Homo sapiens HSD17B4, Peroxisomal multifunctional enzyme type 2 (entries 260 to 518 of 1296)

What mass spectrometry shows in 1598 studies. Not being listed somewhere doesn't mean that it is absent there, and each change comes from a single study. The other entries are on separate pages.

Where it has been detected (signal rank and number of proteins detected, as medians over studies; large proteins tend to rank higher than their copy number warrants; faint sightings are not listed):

- Patu-T cells [#300 of 2800 (1 study)]
- endometrium [#360 of 4000 (1 study)]
- peripheral blood leukocytes [#370 of 4100 (1 study)]
- blood platelets [#260 of 1900 (3 studies, 230 to 380)]
- cerebral organoids [#430 of 5400 (9 studies, middle half 260 to 800)]
- SGBS preadipocytes [#300 of 2600 (1 study)]
- MM6 cells [#450 of 5900 (1 study)]
- 1BR3-hTERT cells [#510 of 7400 (1 study)]
- LM2 cells [#510 of 7400 (1 study)]
- H4 neuroglioma cells [#350 of 3500 (1 study)]
- iPSC-derived cardiomyocyte differentiation culture [#390 of 4400 (1 study)]
- brainstem organoids [#330 of 3000 (1 study)]
- astrocytes [#380 of 4000 (3 studies, 91 to 520)]
- occipital artery [#390 of 4200 (1 study)]
- craniopharyngioma [#360 of 3600 (1 study)]
- CD34+ hematopoietic stem/progenitor cells [#510 of 7000 (1 study)]
- NUGC cells [#290 of 2200 (1 study)]
- iPSC-derived astrocytes [#500 of 6800 (4 studies, 140 to 1000)]
- lentoid bodies [#570 of 8700 (1 study)]
- OVSAHO cells [#430 of 5000 (1 study)]
- bone marrow plasma cells [#430 of 4900 (2 studies, 350 to 510)]
- thyroid gland [#390 of 4000 (3 studies, 340 to 860)]
- UPMM3 cells [#350 of 3200 (1 study)]
- esophagus [#320 of 2800 (6 studies, 170 to 830)]
- HEK293A cells [#410 of 4400 (1 study)]
- hTERT RPE-1 cells [#520 of 7100 (3 studies, 500 to 1500)]
- T-REx-293 cells [#520 of 7100 (2 studies, 450 to 590)]
- 22Rv1 cells [#440 of 5100 (8 studies, middle half 240 to 710)]
- fibroblasts [#470 of 5700 (6 studies, 420 to 900)]
- glioblastoma tumor [#350 of 3100 (1 study)]
- tumor pericytes [#470 of 5600 (1 study)]
- midbrain organoids [#410 of 4400 (2 studies, 350 to 470)]
- MD55A3 cells [#550 of 7700 (1 study)]
- 2-cell embryo [#490 of 6100 (1 study)]
- MUTZ-3 cells [#410 of 4200 (1 study)]
- honeycomb cyst airway [#380 of 3500 (1 study)]
- medulloblastoma tumor [#580 of 8300 (1 study)]
- transplanted colon organoids [#430 of 4700 (1 study)]
- SNU-423 cells [#520 of 6600 (1 study)]
- mesenchymal stem cells [#440 of 4800 (4 studies, 330 to 520)]
- LX-2 cells [#540 of 7300 (2 studies, 520 to 560)]
- SF188 cells [#340 of 2800 (1 study)]
- WI-38 cells [#320 of 2500 (1 study)]
- monocyte-derived dendritic cells [#290 of 2100 (1 study)]
- colon mucosa [#420 of 4200 (3 studies, 350 to 470)]
- A549 cells (Homo sapiens with Human adenovirus C serotype 5) [#480 of 5600 (1 study)]
- SCC13 cells [#420 of 4400 (1 study)]
- HFFF-TERT fibroblasts [#530 of 6900 (2 studies, 520 to 540)]
- cardiac fibroblasts [#360 of 3200 (2 studies, 350 to 380)]
- iPSC-derived astrocytes (Homo sapiens with JC polyomavirus) [#560 of 7600 (1 study)]
- dental pulp stem cells [#420 of 4400 (1 study)]
- SKOV3-IP1 cells [#510 of 6300 (1 study)]
- iPSC-derived podocytes [#380 of 3400 (1 study)]
- SW48 cells [#380 of 3400 (1 study)]
- dermal fibroblasts [#480 of 5300 (10 studies, middle half 370 to 890)]
- SiHa cells (Homo sapiens with Human papillomavirus type 16) [#410 of 3900 (1 study)]
- SeAx cells [#390 of 3500 (1 study)]
- Panc 10.05 cells [#490 of 5500 (1 study)]
- RD cells (Homo sapiens with Enterovirus A71) [#340 of 2600 (1 study)]
- chronic lymphocytic leukemia cells [#410 of 3800 (3 studies, 310 to 1100)]
- pluripotent stem cells [#500 of 5600 (1 study)]
- lung [#370 of 3100 (11 studies, middle half 260 to 480)]
- germinal vesicle oocytes [#520 of 6000 (1 study)]
- breast tumor [#380 of 3200 (9 studies, middle half 350 to 600)]
- skin fibroblasts [#430 of 4100 (9 studies, middle half 310 to 740)]
- BxPC-3 cells [#390 of 3300 (3 studies, 380 to 720)]
- embryoid bodies [#570 of 7200 (1 study)]
- QH cells [#400 of 3500 (1 study)]
- prostate cancer cells [#450 of 4500 (4 studies, 110 to 850)]
- mesangial cells [#560 of 6800 (1 study)]
- HEK293 cells [#490 of 5300 (54 studies, middle half 390 to 740)]
- RD cells [#600 of 7700 (2 studies, 330 to 870)]
- HMy2.C1R cells [#600 of 7700 (1 study)]
- maternal-fetal contact region [#240 of 1200 (1 study)]
- ovarian carcinoma [#460 of 4400 (1 study)]
- pancreatic cancer cells [#550 of 6300 (3 studies, 170 to 690)]
- SUM159PT cells [#520 of 5600 (6 studies, 120 to 930)]
- pancreatic cancer cell lines [#410 of 3500 (1 study)]
- COR-L24 cells [#640 of 8500 (1 study)]
- HFFF2 cells [#570 of 6700 (1 study)]
- LN-229 cells [#310 of 2000 (2 studies, 180 to 440)]
- CuFi-5 cells [#430 of 3700 (1 study)]
- pheochromocytoma cells [#420 of 3600 (1 study)]
- HFFF-TERT fibroblasts (Homo sapiens with Vaccinia virus) [#590 of 6900 (2 studies, 570 to 600)]
- A549 cells (Homo sapiens with Influenza A virus) [#590 of 7100 (4 studies, 81 to 640)]
- prostate [#360 of 2500 (5 studies, 57 to 930)]
- N/TERT keratinocytes [#480 of 4700 (1 study)]
- glioma stem cells [#600 of 7000 (3 studies, 430 to 1100)]
- LGG275 astrocytoma cells [#520 of 5300 (1 study)]
- brain microvascular endothelial cells [#500 of 4900 (5 studies, 380 to 820)]
- NCI-H23 cells [#530 of 5400 (2 studies, 420 to 650)]
- T2 cells [#500 of 4700 (1 study)]
- cultured breast cell line [#600 of 6900 (1 study)]
- EOL-1 cells [#560 of 5900 (1 study)]
- olfactory neuroepithelial cells [#400 of 2900 (1 study)]
- ChiPS4 cells [#460 of 3900 (1 study)]
- pluripotent stem cell-derived neurons [#470 of 4100 (1 study)]
- A549 cells (Homo sapiens with Simian adenovirus Y25 with Severe acute respiratory syndrome coronavirus 2) [#590 of 6400 (1 study)]
- PLB-985 cells [#570 of 5900 (1 study)]
- neural progenitor cells [#560 of 5700 (5 studies, 290 to 670)]
- bone marrow-derived mesenchymal stromal cells [#190 of 650 (1 study)]
- H226 cells [#420 of 3100 (1 study)]
- UMRC-2 cells [#360 of 2400 (1 study)]
- patient-derived glioblastoma cells [#470 of 4100 (1 study)]
- neural stem cells [#680 of 8400 (2 studies, 460 to 900)]
- KBM-7 cells [#640 of 7500 (1 study)]
- UM-UC-3 cells [#480 of 4100 (2 studies, 290 to 670)]
- SKM-1 cells [#580 of 6000 (1 study)]
- neuroepithelial stem cells [#420 of 3200 (1 study)]
- AGS cells [#540 of 5300 (3 studies, 540 to 620)]
- bronchial epithelial cells (Homo sapiens with Severe acute respiratory syndrome-related coronavirus) [#550 of 5400 (1 study)]
- ARPE-19 cells [#610 of 6600 (2 studies, 360 to 860)]
- THP-1 cells (Homo sapiens with Mycobacterium marinum) [#410 of 3100 (1 study)]
- thrombus [#320 of 1800 (2 studies, 170 to 460)]
- SH-SY5Y cells [#630 of 7100 (16 studies, middle half 410 to 780)]
- limbal epithelial stem cells [#480 of 4100 (1 study)]
- Capan-2 cells [#370 of 2400 (3 studies, 230 to 540)]
- 92-1 cells [#410 of 2900 (1 study)]
- dermal microvascular endothelial cells [#620 of 6700 (2 studies, 470 to 770)]
- KARPAS-45 cells [#440 of 3400 (1 study)]
- right atrium [#550 of 5200 (2 studies, 380 to 720)]
- premotor cortex [#460 of 3700 (1 study)]
- Flp-In 293 cells [#670 of 7700 (1 study)]
- 451Lu cells [#480 of 4000 (1 study)]
- stratum corneum [#460 of 3500 (1 study)]
- BJ-5ta cells [#620 of 6400 (1 study)]
- EGI-1 cells [#590 of 5800 (1 study)]
- synovial membrane [#650 of 7000 (1 study)]
- MCF7 cells [#500 of 4100 (38 studies, middle half 310 to 570)]
- MRC-5 cells [#460 of 3500 (3 studies, 300 to 1400)]
- A549 cells [#610 of 6200 (31 studies, middle half 540 to 850)]
- HCT116 cells [#570 of 5300 (33 studies, middle half 490 to 610)]
- Burkitt lymphoma tumor [#550 of 4900 (1 study)]
- iPSC-derived myoblasts [#590 of 5700 (1 study)]
- HAP1 cells [#660 of 7000 (12 studies, middle half 420 to 930)]
- HUVEC-CS cells [#610 of 5900 (1 study)]
- WM239A cells [#670 of 7200 (1 study)]
- T-ALL cells [#550 of 4800 (2 studies, 500 to 590)]
- AsPC-1 cells [#500 of 4000 (3 studies, 440 to 510)]
- 2102Ep cells [#450 of 3200 (1 study)]
- NCI-H1568 cells [#670 of 7200 (1 study)]
- Huh1 cells [#610 of 5900 (2 studies, 370 to 840)]
- iPSC-derived neural stem cells (Homo sapiens with Zika virus) [#310 of 1500 (1 study)]
- DLD-1 cells [#490 of 3800 (9 studies, middle half 380 to 580)]
- pancreatic β-like cell spheroids [#390 of 2400 (1 study)]
- pancreatic neuroendocrine neoplasm [#670 of 7000 (1 study)]
- prostate cancer organoids [#670 of 7100 (1 study)]
- OCI cells [#430 of 2900 (1 study)]
- U937 cells [#590 of 5400 (6 studies, 260 to 1400)]
- KYSE-270 cells [#730 of 8300 (1 study)]
- IGROV1 cells [#580 of 5200 (1 study)]
- melanoma [#700 of 7300 (3 studies, 660 to 880)]
- cardiac microtissue [#470 of 3300 (1 study)]
- lung adenocarcinoma cells [#610 of 5600 (3 studies, 440 to 1100)]
- HT-1080 cells [#580 of 5000 (5 studies, 390 to 1100)]
- A549 cells (Homo sapiens with Severe acute respiratory syndrome coronavirus 2) [#520 of 4100 (4 studies, 430 to 1100)]
- myoblasts (Homo sapiens with Zika virus) [#470 of 3300 (1 study)]
- temporal artery [#530 of 4200 (1 study)]
- pancreatic tumor [#590 of 5100 (4 studies, 320 to 730)]
- PC-3 cells [#630 of 5800 (10 studies, middle half 550 to 810)]
- testis [#510 of 3900 (2 studies, 290 to 740)]
- iPSC-derived neural stem cells (Homo sapiens with Dengue virus) [#320 of 1500 (1 study)]
- EA.hy926 cells [#730 of 7900 (2 studies, 370 to 1100)]
- ovarian tumor [#710 of 7300 (3 studies, 520 to 1300)]
- HEK293T cells [#590 of 5100 (48 studies, middle half 380 to 770)]
- Huh7 cells (Homo sapiens with Dengue virus) [#350 of 1800 (1 study)]
- medulloblastoma [#730 of 7700 (2 studies, 550 to 900)]
- kidney [#430 of 2700 (10 studies, middle half 320 to 550)]
- NT2 cells [#650 of 6100 (2 studies, 620 to 680)]
- MCF10A cells [#490 of 3400 (11 studies, middle half 400 to 630)]
- small airway [#430 of 2600 (1 study)]
- RERF-LC-KJ cells [#480 of 3300 (1 study)]
- myoblasts [#430 of 2700 (2 studies, 390 to 480)]
- A549-ACE2 cells [#630 of 5700 (3 studies, 320 to 1500)]
- pelvis [#620 of 5400 (1 study)]
- bronchial epithelial cells (Homo sapiens with Severe acute respiratory syndrome coronavirus 2) [#620 of 5400 (1 study)]
- intermediate monocytes [#540 of 4100 (1 study)]
- SK-MEL-239 cells [#580 of 4700 (1 study)]
- pelvis bone marrow [#630 of 5500 (1 study)]
- rectal cancer [#540 of 4000 (1 study)]
- DKFZ-BT40 cells [#640 of 5600 (1 study)]
- leukemic stem/progenitor cells [#760 of 7800 (1 study)]
- right ventricle myocardium [#440 of 2600 (1 study)]
- tubulointerstitium [#310 of 1300 (1 study)]
- CaOV3 cells [#610 of 5000 (1 study)]
- high-grade glioma [#500 of 3500 (2 studies, 470 to 530)]
- mammary epithelial and breast cancer cell lines [#560 of 4300 (1 study)]
- U2OS cells [#600 of 4800 (20 studies, middle half 490 to 930)]
- bronchial epithelial cells [#520 of 3700 (3 studies, 400 to 570)]
- BT40 cells [#590 of 4600 (1 study)]
- glioblastoma [#520 of 3600 (7 studies, 130 to 1000)]
- neural stem cell spheroids [#450 of 2600 (1 study)]
- A375 cells [#650 of 5600 (14 studies, middle half 560 to 750)]
- HL-60 cells [#590 of 4600 (6 studies, 490 to 1400)]
- Jurkat cells [#670 of 5900 (18 studies, middle half 520 to 770)]
- ABC-1 cells [#500 of 3300 (1 study)]
- OCI-AML5 cells [#670 of 5900 (1 study)]
- HUVEC [#680 of 6000 (7 studies, 420 to 1200)]
- KM12C cells [#720 of 6800 (1 study)]
- amniotic fluid cells [#460 of 2700 (1 study)]
- cancer-associated fibroblasts [#720 of 6700 (2 studies, 350 to 1100)]
- epidermal keratinocytes [#480 of 2900 (3 studies, 300 to 740)]
- RKO cells [#640 of 5200 (9 studies, middle half 590 to 750)]
- iPSC-derived cardiomyocytes [#600 of 4600 (8 studies, middle half 370 to 950)]
- MOLM-13 cells [#620 of 4800 (4 studies, 390 to 800)]
- iPSC-derived neurons [#730 of 6800 (6 studies, 480 to 1300)]
- iPSC-derived midbrain progenitor cells [#730 of 6700 (1 study)]
- skin tumor [#720 of 6500 (1 study)]
- HMC3 cells [#810 of 8100 (2 studies, 680 to 930)]
- KM12SM cells [#740 of 6700 (1 study)]
- HCC1937 cells [#580 of 4100 (1 study)]
- SK-HEP-1 cells [#540 of 3600 (1 study)]
- A549-ACE2 cells (Homo sapiens with Severe acute respiratory syndrome coronavirus 2) [#680 of 5700 (3 studies, 330 to 1400)]
- HFE cells [#370 of 1700 (1 study)]
- SW480 cells [#740 of 6700 (8 studies, middle half 640 to 1300)]
- glomerulus [#390 of 1800 (5 studies, 330 to 500)]
- hippocampus [#590 of 4200 (3 studies, 530 to 840)]
- diffuse intrinsic pontine glioma cells [#470 of 2600 (1 study)]
- ileal surface epithelium [#300 of 1100 (1 study)]
- bone marrow stromal cells [#490 of 2800 (2 studies, 410 to 580)]
- HaCaT cells (Homo sapiens with Human alphaherpesvirus 1) [#700 of 5800 (1 study)]
- aortic endothelial cells [#730 of 6100 (2 studies, 290 to 1200)]
- hTERT-BJ-5ta fibroblasts [#450 of 2300 (1 study)]
- MM.1S cells [#700 of 5600 (8 studies, middle half 350 to 850)]
- breast cell lines [#450 of 2300 (1 study)]
- podocytes [#480 of 2700 (2 studies, 320 to 640)]
- KCNR cells [#880 of 8700 (1 study)]
- urinary bladder [#520 of 3100 (2 studies, 300 to 740)]
- cholangiocytes [#810 of 7500 (1 study)]
- skeletal muscle organoids [#280 of 920 (1 study)]
- left atrium [#680 of 5300 (1 study)]
- UPMM2 cells [#510 of 3000 (1 study)]
- SK-OV-3 cells [#550 of 3400 (6 studies, 320 to 740)]
- hair shaft [#200 of 440 (1 study)]
- trophectoderm-like cells [#880 of 8600 (1 study)]
- A673 cells [#730 of 5900 (2 studies, 310 to 1100)]
- intervertebral disc (Homo sapiens with Mycobacterium tuberculosis) [#350 of 1400 (1 study)]
- SK-MEL-2 cells [#770 of 6600 (1 study)]
- CFPAC-1 cells [#440 of 2200 (2 studies, 350 to 540)]
- sweat [#290 of 920 (2 studies, 280 to 300)]
- H292 cells [#390 of 1700 (1 study)]
- MNT-1 cells [#730 of 5800 (2 studies, 630 to 830)]
- trophectoderm stem cells [#530 of 3000 (1 study)]
- RT-112 cells [#490 of 2600 (2 studies, 160 to 810)]
- pancreas [#650 of 4500 (5 studies, 500 to 1300)]
- NB1 cells [#880 of 8300 (2 studies, 520 to 1200)]
- Expi293F cells [#560 of 3400 (1 study)]
- HEK293 Flp-In cells [#890 of 8400 (1 study)]
- induced neurons [#740 of 5900 (5 studies, 580 to 1200)]
- KG-1 cells [#760 of 6000 (1 study)]
- DAOY cells [#750 of 5900 (2 studies, 680 to 820)]
- JHOC-5 cells [#810 of 6900 (2 studies, 640 to 980)]
- terminal ileum [#380 of 1500 (1 study)]
- cortical neurons [#450 of 2200 (1 study)]
- NCH82 cells [#500 of 2600 (1 study)]
- telencephalic organoids [#760 of 5900 (1 study)]
- dermal lymphatic endothelial cells [#670 of 4600 (1 study)]
- endometrial stromal cells [#350 of 1300 (1 study)]
- SK-N-BE(2) cells [#800 of 6600 (2 studies, 780 to 830)]